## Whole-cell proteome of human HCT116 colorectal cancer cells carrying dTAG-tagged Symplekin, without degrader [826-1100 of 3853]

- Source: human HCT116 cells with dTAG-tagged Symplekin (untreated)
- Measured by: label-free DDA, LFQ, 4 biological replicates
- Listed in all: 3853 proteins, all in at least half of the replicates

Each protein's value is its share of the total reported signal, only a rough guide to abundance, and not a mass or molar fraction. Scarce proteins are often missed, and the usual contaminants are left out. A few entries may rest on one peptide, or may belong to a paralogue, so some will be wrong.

826. CCNT1 – Cyclin-T1 [O60563] — 230 ppm
827. RTRAF – RNA transcription, translation and transport factor protein [Q9Y224] — 230 ppm
828. MYG1 – MYG1 exonuclease [Q9HB07] — 230 ppm
829. EFTUD2 – 116 kDa U5 small nuclear ribonucleoprotein component [Q15029] — 230 ppm
830. GTF2F2 – General transcription factor IIF subunit 2 [P13984] — 230 ppm
831. PGRMC1 – Membrane-associated progesterone receptor component 1 [O00264] — 220 ppm
832. DDB1 – DNA damage-binding protein 1 [Q16531] — 220 ppm
833. GLRX3 – Glutaredoxin-3 [O76003] — 220 ppm
834. SGTA – Small glutamine-rich tetratricopeptide repeat-containing protein alpha [O43765] — 220 ppm
835. HDAC1 – Histone deacetylase 1 [Q13547] — 220 ppm
836. CCDC90B – Coiled-coil domain-containing protein 90B, mitochondrial [Q9GZT6] — 220 ppm
837. POLR2H – DNA-directed RNA polymerases I, II, and III subunit RPABC3 [P52434] — 220 ppm
838. CIAPIN1 – Anamorsin [Q6FI81] — 220 ppm
839. RBX1 – E3 ubiquitin-protein ligase RBX1 [P62877] — 220 ppm
840. SPTBN1 – Spectrin beta chain, non-erythrocytic 1 [Q01082] — 220 ppm
841. PYCR2 – Pyrroline-5-carboxylate reductase 2 [Q96C36] — 220 ppm
842. ACTR3 – Actin-related protein 3 [P61158] — 220 ppm
843. BLMH – Bleomycin hydrolase [Q13867] — 220 ppm
844. SLC7A5 – Large neutral amino acids transporter small subunit 1 [Q01650] — 220 ppm
845. UQCRFS1/UQCRFS1P1 – Cytochrome b-c1 complex subunit Rieske, mitochondrial [P47985] — 220 ppm
846. PHGDH – D-3-phosphoglycerate dehydrogenase [O43175] — 220 ppm
847. SRSF5 – Serine/arginine-rich splicing factor 5 [Q13243] — 220 ppm
848. GCN1 – Stalled ribosome sensor GCN1 [Q92616] — 220 ppm
849. DLST – Dihydrolipoyllysine-residue succinyltransferase component of 2-oxoglutarate dehydrogenase complex, mitochondrial [P36957] — 220 ppm
850. BCLAF1 – Bcl-2-associated transcription factor 1 [Q9NYF8] — 220 ppm
851. PFDN4 – Prefoldin subunit 4 [Q9NQP4] — 220 ppm
852. PSMD14 – 26S proteasome non-ATPase regulatory subunit 14 [O00487] — 220 ppm
853. RDX – Radixin [P35241] — 220 ppm
854. S100A4 – Protein S100-A4 [P26447] — 220 ppm
855. HDLBP – Vigilin [Q00341] — 220 ppm
856. DNAJC8 – DnaJ homolog subfamily C member 8 [O75937] — 220 ppm
857. BCL2L2/PABPN1 – Bcl-2-like protein 2 [Q92843] — 220 ppm
858. SNRPA – U1 small nuclear ribonucleoprotein A [P09012] — 220 ppm
859. TOMM70 – Mitochondrial import receptor subunit TOM70 [O94826] — 220 ppm
860. PPP1CC – Serine/threonine-protein phosphatase PP1-gamma catalytic subunit [P36873] — 210 ppm
861. ALDH18A1 – Delta-1-pyrroline-5-carboxylate synthase [P54886] — 210 ppm
862. HPRT1 – Hypoxanthine-guanine phosphoribosyltransferase [P00492] — 210 ppm
863. GNB1 – Guanine nucleotide-binding protein G(I)/G(S)/G(T) subunit beta-1 [P62873] — 210 ppm
864. NECTIN2 – Nectin-2 [Q92692] — 210 ppm
865. PAFAH1B1 – Platelet-activating factor acetylhydrolase IB subunit beta [P43034] — 210 ppm
866. FKBP3 – Peptidyl-prolyl cis-trans isomerase FKBP3 [Q00688] — 210 ppm
867. DPY30 – Protein dpy-30 homolog [Q9C005] — 210 ppm
868. RBM14 – RNA-binding protein 14 [Q96PK6] — 210 ppm
869. SRSF7 – Serine/arginine-rich splicing factor 7 [Q16629] — 210 ppm
870. MYDGF – Myeloid-derived growth factor [Q969H8] — 210 ppm
871. CMBL – Carboxymethylenebutenolidase homolog [Q96DG6] — 210 ppm
872. SF3A1 – Splicing factor 3A subunit 1 [Q15459] — 210 ppm
873. RPA2 – Replication protein A 32 kDa subunit [P15927] — 210 ppm
874. NSFL1C – NSFL1 cofactor p47 [Q9UNZ2] — 210 ppm
875. LSM3 – U6 snRNA-associated Sm-like protein LSm3 [P62310] — 210 ppm
876. B2M – Beta-2-microglobulin [P61769] — 210 ppm
877. OCIAD1 – OCIA domain-containing protein 1 [Q9NX40] — 210 ppm
878. DPP3 – Dipeptidyl peptidase 3 [Q9NY33] — 210 ppm
879. TMEM33 – Transmembrane protein 33 [P57088] — 210 ppm
880. SARS2 – Serine--tRNA ligase, mitochondrial [Q9NP81] — 210 ppm
881. POLG – DNA polymerase subunit gamma-1 [P54098] — 210 ppm
882. TLN2 – Talin-2 [Q9Y4G6] — 210 ppm
883. CYCS – Cytochrome c [P99999] — 210 ppm
884. ADRM1 – Proteasomal ubiquitin receptor ADRM1 [Q16186] — 210 ppm
885. PITPNB – Phosphatidylinositol transfer protein beta isoform [P48739] — 210 ppm
886. NHERF1 – Na(+)/H(+) exchange regulatory cofactor NHE-RF1 [O14745] — 210 ppm
887. CYRIB – CYFIP-related Rac1 interactor B [Q9NUQ9] — 210 ppm
888. SRP72 – Signal recognition particle subunit SRP72 [O76094] — 210 ppm
889. CUL4B – Cullin-4B [Q13620] — 210 ppm
890. PRUNE1 – Exopolyphosphatase PRUNE1 [Q86TP1] — 210 ppm
891. ARL8A – ADP-ribosylation factor-like protein 8A [Q96BM9] — 210 ppm
892. SNRPB/SNRPN – Small nuclear ribonucleoprotein-associated proteins B and B' [P14678] — 210 ppm
893. PCGF6 – Polycomb group RING finger protein 6 [Q9BYE7] — 210 ppm
894. ATL3 – Atlastin-3 [Q6DD88] — 210 ppm
895. DAP3 – Small ribosomal subunit protein mS29 [P51398] — 210 ppm
896. MARS1 – Methionine--tRNA ligase, cytoplasmic [P56192] — 210 ppm
897. TAGLN2 – Transgelin-2 [P37802] — 210 ppm
898. SNRNP70 – U1 small nuclear ribonucleoprotein 70 kDa [P08621] — 200 ppm
899. SAP18 – Histone deacetylase complex subunit SAP18 [O00422] — 200 ppm
900. DCXR – L-xylulose reductase [Q7Z4W1] — 200 ppm
901. CKS1B – Cyclin-dependent kinases regulatory subunit 1 [P61024] — 200 ppm
902. RPA1 – Replication protein A 70 kDa DNA-binding subunit [P27694] — 200 ppm
903. RLIG1 – RNA ligase 1 [Q8N999] — 200 ppm
904. DNAJC7 – DnaJ homolog subfamily C member 7 [Q99615] — 200 ppm
905. SLC16A1 – Monocarboxylate transporter 1 [P53985] — 200 ppm
906. MTHFD1L – Monofunctional C1-tetrahydrofolate synthase, mitochondrial [Q6UB35] — 200 ppm
907. ANXA11 – Annexin A11 [P50995] — 200 ppm
908. PPIH – Peptidyl-prolyl cis-trans isomerase H [O43447] — 200 ppm
909. CHP1 – Calcineurin B homologous protein 1 [Q99653] — 200 ppm
910. PAK2 – Serine/threonine-protein kinase PAK 2 [Q13177] — 200 ppm
911. RTN3 – Reticulon-3 [O95197] — 200 ppm
912. PRKAR1A – cAMP-dependent protein kinase type I-alpha regulatory subunit [P10644] — 200 ppm
913. SF3B3 – Splicing factor 3B subunit 3 [Q15393] — 200 ppm
914. TOMM20 – Mitochondrial import receptor subunit TOM20 homolog [Q15388] — 200 ppm
915. SSR3 – Translocon-associated protein subunit gamma [Q9UNL2] — 200 ppm
916. AK6 – Adenylate kinase isoenzyme 6 [Q9Y3D8] — 200 ppm
917. EIF5 – Eukaryotic translation initiation factor 5 [P55010] — 200 ppm
918. DDX17 – Probable ATP-dependent RNA helicase DDX17 [Q92841] — 200 ppm
919. FKBP9 – Peptidyl-prolyl cis-trans isomerase FKBP9 [O95302] — 200 ppm
920. IDH3B – Isocitrate dehydrogenase [NAD] subunit beta, mitochondrial [O43837] — 200 ppm
921. THOP1 – Thimet oligopeptidase [P52888] — 200 ppm
922. ACP1 – Low molecular weight phosphotyrosine protein phosphatase [P24666] — 200 ppm
923. SNX3 – Sorting nexin-3 [O60493] — 200 ppm
924. PBK – Lymphokine-activated killer T-cell-originated protein kinase [Q96KB5] — 200 ppm
925. HSPH1 – Heat shock protein 105 kDa [Q92598] — 190 ppm
926. NUP155 – Nuclear pore complex protein Nup155 [O75694] — 190 ppm
927. HSBP1 – Heat shock factor-binding protein 1 [O75506] — 190 ppm
928. MOB1A/MOB1B – MOB kinase activator 1A [Q9H8S9] — 190 ppm
929. BTF3L4 – Transcription factor BTF3 homolog 4 [Q96K17] — 190 ppm
930. PFDN5 – Prefoldin subunit 5 [Q99471] — 190 ppm
931. PDCD6 – Programmed cell death protein 6 [O75340] — 190 ppm
932. CMPK1 – UMP-CMP kinase [P30085] — 190 ppm
933. HP1BP3 – Heterochromatin protein 1-binding protein 3 [Q5SSJ5] — 190 ppm
934. HMGB3 – High mobility group protein B3 [O15347] — 190 ppm
935. NUP107 – Nuclear pore complex protein Nup107 [P57740] — 190 ppm
936. SNRPC – U1 small nuclear ribonucleoprotein C [P09234] — 190 ppm
937. THRAP3 – Thyroid hormone receptor-associated protein 3 [Q9Y2W1] — 190 ppm
938. HNRNPUL1 – Heterogeneous nuclear ribonucleoprotein U-like protein 1 [Q9BUJ2] — 190 ppm
939. SHTN1 – Shootin-1 [A0MZ66] — 190 ppm
940. ACTR1A – Alpha-centractin [P61163] — 190 ppm
941. DCTPP1 – dCTP pyrophosphatase 1 [Q9H773] — 190 ppm
942. ECI1 – Enoyl-CoA delta isomerase 1, mitochondrial [P42126] — 190 ppm
943. VAMP3/VAMP2 – Vesicle-associated membrane protein 3 [Q15836] — 190 ppm
944. TTLL12 – Tubulin--tyrosine ligase-like protein 12 [Q14166] — 190 ppm
945. RAB2A – Ras-related protein Rab-2A [P61019] — 190 ppm
946. USP39 – Ubiquitin carboxyl-terminal hydrolase 39 [Q53GS9] — 190 ppm
947. MVP – Major vault protein [Q14764] — 190 ppm
948. KPNA1 – Importin subunit alpha-5 [P52294] — 190 ppm
949. SETX – Probable helicase senataxin [Q7Z333] — 190 ppm
950. PDS5A – Sister chromatid cohesion protein PDS5 homolog A [Q29RF7] — 190 ppm
951. ACSL1 – Long-chain-fatty-acid--CoA ligase 1 [P33121] — 190 ppm
952. PDLIM5 – PDZ and LIM domain protein 5 [Q96HC4] — 190 ppm
953. TES – Testin [Q9UGI8] — 190 ppm
954. NDRG1 – Protein NDRG1 [Q92597] — 190 ppm
955. GRB2 – Growth factor receptor-bound protein 2 [P62993] — 190 ppm
956. CAST – Calpastatin [P20810] — 190 ppm
957. ACADVL – Very long-chain specific acyl-CoA dehydrogenase, mitochondrial [P49748] — 190 ppm
958. PFDN1 – Prefoldin subunit 1 [O60925] — 190 ppm
959. TOMM40 – Mitochondrial import receptor subunit TOM40 homolog [O96008] — 190 ppm
960. PYGB – Glycogen phosphorylase, brain form [P11216] — 190 ppm
961. HSD17B10 – 3-hydroxyacyl-CoA dehydrogenase type-2 [Q99714] — 190 ppm
962. MRPS28 – Small ribosomal subunit protein bS1m [Q9Y2Q9] — 190 ppm
963. AIMP1 – Aminoacyl tRNA synthase complex-interacting multifunctional protein 1 [Q12904] — 190 ppm
964. GATD3 – Glutamine amidotransferase-like class 1 domain-containing protein 3, mitochondrial [P0DPI2] — 190 ppm
965. UPF1 – Regulator of nonsense transcripts 1 [Q92900] — 190 ppm
966. PXN – Paxillin [P49023] — 190 ppm
967. CD151 – CD151 antigen [P48509] — 190 ppm
968. CPT1A – Carnitine O-palmitoyltransferase 1, liver isoform [P50416] — 190 ppm
969. HAT1 – Histone acetyltransferase type B catalytic subunit [O14929] — 180 ppm
970. SEPTIN11 – Septin-11 [Q9NVA2] — 180 ppm
971. ARPC3 – Actin-related protein 2/3 complex subunit 3 [O15145] — 180 ppm
972. CDV3 – Protein CDV3 homolog [Q9UKY7] — 180 ppm
973. QSOX2 – Sulfhydryl oxidase 2 [Q6ZRP7] — 180 ppm
974. PGM3 – Phosphoacetylglucosamine mutase [O95394] — 180 ppm
975. TIMM44 – Mitochondrial import inner membrane translocase subunit TIM44 [O43615] — 180 ppm
976. XRN2 – 5'-3' exoribonuclease 2 [Q9H0D6] — 180 ppm
977. PALLD – Palladin [Q8WX93] — 180 ppm
978. GRSF1 – G-rich sequence factor 1 [Q12849] — 180 ppm
979. NUP50 – Nuclear pore complex protein Nup50 [Q9UKX7] — 180 ppm
980. PYGL – Glycogen phosphorylase, liver form [P06737] — 180 ppm
981. NOLC1 – Nucleolar and coiled-body phosphoprotein 1 [Q14978] — 180 ppm
982. HSPA4L – Heat shock 70 kDa protein 4L [O95757] — 180 ppm
983. USP7 – Ubiquitin carboxyl-terminal hydrolase 7 [Q93009] — 180 ppm
984. SAR1A – Small COPII coat GTPase SAR1A [Q9NR31] — 180 ppm
985. STT3A – Dolichyl-diphosphooligosaccharide--protein glycosyltransferase subunit STT3A [P46977] — 180 ppm
986. GPD2 – Glycerol-3-phosphate dehydrogenase, mitochondrial [P43304] — 180 ppm
987. EPHA2 – Ephrin type-A receptor 2 [P29317] — 180 ppm
988. CHPF – Chondroitin sulfate synthase 2 [Q8IZ52] — 180 ppm
989. ENOPH1 – Enolase-phosphatase E1 [Q9UHY7] — 180 ppm
990. LONP1 – Lon protease homolog, mitochondrial [P36776] — 180 ppm
991. GET3 – ATPase GET3 [O43681] — 180 ppm
992. TMED5 – Transmembrane emp24 domain-containing protein 5 [Q9Y3A6] — 180 ppm
993. EIF3J – Eukaryotic translation initiation factor 3 subunit J [O75822] — 180 ppm
994. ASRGL1 – Isoaspartyl peptidase/L-asparaginase [Q7L266] — 180 ppm
995. SH3GL1 – Endophilin-A2 [Q99961] — 180 ppm
996. PSME1 – Proteasome activator complex subunit 1 [Q06323] — 180 ppm
997. LAP3 – Cytosol aminopeptidase [P28838] — 180 ppm
998. CHMP1A – Charged multivesicular body protein 1a [Q9HD42] — 180 ppm
999. HM13 – Signal peptide peptidase [Q8TCT9] — 180 ppm
1000. NDUFS1 – NADH-ubiquinone oxidoreductase 75 kDa subunit, mitochondrial [P28331] — 180 ppm
1001. CRKL – Crk-like protein [P46109] — 180 ppm
1002. RCN2 – Reticulocalbin-2 [Q14257] — 180 ppm
1003. LSM6 – U6 snRNA-associated Sm-like protein LSm6 [P62312] — 180 ppm
1004. SRPRB – Signal recognition particle receptor subunit beta [Q9Y5M8] — 170 ppm
1005. PRKACA – cAMP-dependent protein kinase catalytic subunit alpha [P17612] — 170 ppm
1006. DNAJC9 – DnaJ homolog subfamily C member 9 [Q8WXX5] — 170 ppm
1007. AIFM1 – Apoptosis-inducing factor 1, mitochondrial [O95831] — 170 ppm
1008. DAZAP1 – DAZ-associated protein 1 [Q96EP5] — 170 ppm
1009. UGP2 – UTP--glucose-1-phosphate uridylyltransferase [Q16851] — 170 ppm
1010. IMUP – Immortalization up-regulated protein [Q9GZP8] — 170 ppm
1011. PRPF4 – U4/U6 small nuclear ribonucleoprotein Prp4 [O43172] — 170 ppm
1012. TOR1AIP2 – Torsin-1A-interacting protein 2 [Q8NFQ8] — 170 ppm
1013. AP2A1 – AP-2 complex subunit alpha-1 [O95782] — 170 ppm
1014. NIPSNAP1 – Protein NipSnap homolog 1 [Q9BPW8] — 170 ppm
1015. RCC1 – Regulator of chromosome condensation [P18754] — 170 ppm
1016. TBRG4 – FAST kinase domain-containing protein 4 [Q969Z0] — 170 ppm
1017. MYO1C – Unconventional myosin-Ic [O00159] — 170 ppm
1018. LARP4B – La-related protein 4B [Q92615] — 170 ppm
1019. PFDN6 – Prefoldin subunit 6 [O15212] — 170 ppm
1020. SRM – Spermidine synthase [P19623] — 170 ppm
1021. SNRNP40 – U5 small nuclear ribonucleoprotein 40 kDa protein [Q96DI7] — 170 ppm
1022. PSPC1 – Paraspeckle component 1 [Q8WXF1] — 170 ppm
1023. LBR – Delta(14)-sterol reductase LBR [Q14739] — 170 ppm
1024. SOD2 – Superoxide dismutase [Mn], mitochondrial [P04179] — 170 ppm
1025. CTTN – Src substrate cortactin [Q14247] — 170 ppm
1026. GAPVD1 – GTPase-activating protein and VPS9 domain-containing protein 1 [Q14C86] — 170 ppm
1027. SRP9 – Signal recognition particle 9 kDa protein [P49458] — 170 ppm
1028. HACD3 – Very-long-chain (3R)-3-hydroxyacyl-CoA dehydratase 3 [Q9P035] — 170 ppm
1029. TCF25 – Ribosome quality control complex subunit TCF25 [Q9BQ70] — 170 ppm
1030. MYCBP – c-Myc-binding protein [Q99417] — 170 ppm
1031. EHD1 – EH domain-containing protein 1 [Q9H4M9] — 170 ppm
1032. LARP4 – La-related protein 4 [Q71RC2] — 170 ppm
1033. AP1G1 – AP-1 complex subunit gamma-1 [O43747] — 170 ppm
1034. ADAR – Double-stranded RNA-specific adenosine deaminase [P55265] — 170 ppm
1035. EPHX1 – Epoxide hydrolase 1 [P07099] — 170 ppm
1036. YTHDF2 – YTH domain-containing family protein 2 [Q9Y5A9] — 170 ppm
1037. ACTL6A – Actin-like protein 6A [O96019] — 170 ppm
1038. LMAN1 – Protein ERGIC-53 [P49257] — 170 ppm
1039. APMAP – Adipocyte plasma membrane-associated protein [Q9HDC9] — 170 ppm
1040. PFKL – ATP-dependent 6-phosphofructokinase, liver type [P17858] — 170 ppm
1041. TWF1 – Twinfilin-1 [Q12792] — 170 ppm
1042. TXNDC12 – Thioredoxin domain-containing protein 12 [O95881] — 170 ppm
1043. HLA-C – HLA class I histocompatibility antigen, C alpha chain [P10321] — 170 ppm
1044. SMS – Spermine synthase [P52788] — 170 ppm
1045. GNA11 – Guanine nucleotide-binding protein subunit alpha-11 [P29992] — 170 ppm
1046. DRG1 – Developmentally-regulated GTP-binding protein 1 [Q9Y295] — 170 ppm
1047. H3BN98 – 40S ribosomal protein S15a — 170 ppm
1048. EEF1E1 – Eukaryotic translation elongation factor 1 epsilon-1 [O43324] — 170 ppm
1049. WDR77 – Methylosome protein WDR77 [Q9BQA1] — 170 ppm
1050. RFC4 – Replication factor C subunit 4 [P35249] — 170 ppm
1051. DIAPH1 – Protein diaphanous homolog 1 [O60610] — 170 ppm
1052. CCDC124 – Coiled-coil domain-containing protein 124 [Q96CT7] — 170 ppm
1053. SPR – Sepiapterin reductase [P35270] — 170 ppm
1054. RBM4/RBM4B – RNA-binding protein 4 [Q9BWF3] — 170 ppm
1055. SDF2L1 – Stromal cell-derived factor 2-like protein 1 [Q9HCN8] — 170 ppm
1056. GLG1 – Golgi apparatus protein 1 [Q92896] — 170 ppm
1057. RAD51 – DNA repair protein RAD51 homolog 1 [Q06609] — 170 ppm
1058. PMPCA – Mitochondrial-processing peptidase subunit alpha [Q10713] — 170 ppm
1059. JPT2 – Jupiter microtubule associated homolog 2 [Q9H910] — 170 ppm
1060. ALDH1A3 – Retinaldehyde dehydrogenase 3 [P47895] — 170 ppm
1061. CTPS1 – CTP synthase 1 [P17812] — 170 ppm
1062. ATXN2L – Ataxin-2-like protein [Q8WWM7] — 170 ppm
1063. MAP4K4 – Mitogen-activated protein kinase kinase kinase kinase 4 [O95819] — 170 ppm
1064. USP14 – Ubiquitin carboxyl-terminal hydrolase 14 [P54578] — 170 ppm
1065. RAB35 – Ras-related protein Rab-35 [Q15286] — 170 ppm
1066. DDX19A/DDX19B – ATP-dependent RNA helicase DDX19A [Q9NUU7] — 170 ppm
1067. DTYMK – Thymidylate kinase [P23919] — 160 ppm
1068. NUP62 – Nuclear pore glycoprotein p62 [P37198] — 160 ppm
1069. CARS1 – Cysteine--tRNA ligase, cytoplasmic [P49589] — 160 ppm
1070. GLS – Glutaminase kidney isoform, mitochondrial [O94925] — 160 ppm
1071. ARPC2 – Actin-related protein 2/3 complex subunit 2 [O15144] — 160 ppm
1072. BAG3 – BAG family molecular chaperone regulator 3 [O95817] — 160 ppm
1073. SEC23B – Protein transport protein Sec23B [Q15437] — 160 ppm
1074. HDGFL2 – Hepatoma-derived growth factor-related protein 2 [Q7Z4V5] — 160 ppm
1075. KPNA4 – Importin subunit alpha-3 [O00629] — 160 ppm
1076. ARL3 – ADP-ribosylation factor-like protein 3 [P36405] — 160 ppm
1077. PAFAH1B3 – Platelet-activating factor acetylhydrolase IB subunit alpha1 [Q15102] — 160 ppm
1078. POR – NADPH--cytochrome P450 reductase [P16435] — 160 ppm
1079. U2SURP – U2 snRNP-associated SURP motif-containing protein [O15042] — 160 ppm
1080. PPP3R1 – Calcineurin subunit B type 1 [P63098] — 160 ppm
1081. TKFC – Triokinase/FMN cyclase [Q3LXA3] — 160 ppm
1082. DAD1 – Dolichyl-diphosphooligosaccharide--protein glycosyltransferase subunit DAD1 [P61803] — 160 ppm
1083. DLAT – Dihydrolipoyllysine-residue acetyltransferase component of pyruvate dehydrogenase complex, mitochondrial [P10515] — 160 ppm
1084. LARP1 – La-related protein 1 [Q6PKG0] — 160 ppm
1085. CUX1 – Homeobox protein cut-like 1 [P39880] — 160 ppm
1086. KATNAL2 – Katanin p60 ATPase-containing subunit A-like 2 [Q8IYT4] — 160 ppm
1087. TICAM2/TMED7 – TIR domain-containing adapter molecule 2 [Q86XR7] — 160 ppm
1088. FAF2 – FAS-associated factor 2 [Q96CS3] — 160 ppm
1089. NDUFA5 – NADH dehydrogenase [ubiquinone] 1 alpha subcomplex subunit 5 [Q16718] — 160 ppm
1090. GMFB – Glia maturation factor beta [P60983] — 160 ppm
1091. GDI1 – Rab GDP dissociation inhibitor alpha [P31150] — 160 ppm
1092. SNRPB2 – U2 small nuclear ribonucleoprotein B'' [P08579] — 160 ppm
1093. UBA2 – SUMO-activating enzyme subunit 2 [Q9UBT2] — 160 ppm
1094. DHCR24 – Delta(24)-sterol reductase [Q15392] — 160 ppm
1095. HLA-B – HLA class I histocompatibility antigen, B alpha chain [P01889] — 160 ppm
1096. MAOB – Amine oxidase [flavin-containing] B [P27338] — 160 ppm
1097. ATXN10 – Ataxin-10 [Q9UBB4] — 160 ppm
1098. PSMG2 – Proteasome assembly chaperone 2 [Q969U7] — 160 ppm
1099. OTUB1 – Ubiquitin thioesterase OTUB1 [Q96FW1] — 160 ppm
1100. SPTAN1 – Spectrin alpha chain, non-erythrocytic 1 [Q13813] — 160 ppm